## MGAL_10B051678 – Plasminogen activator inhibitor 1 RNA-binding protein in Mytilus galloprovincialis

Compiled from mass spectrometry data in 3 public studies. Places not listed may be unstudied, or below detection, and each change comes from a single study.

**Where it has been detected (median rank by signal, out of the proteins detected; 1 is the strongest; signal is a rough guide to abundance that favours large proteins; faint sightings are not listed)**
gill  no. 1100 of 3600 (1 study)
oocytes  no. 1000 of 2700 (1 study)
hemocytes  no. 720 of 1100 (1 study)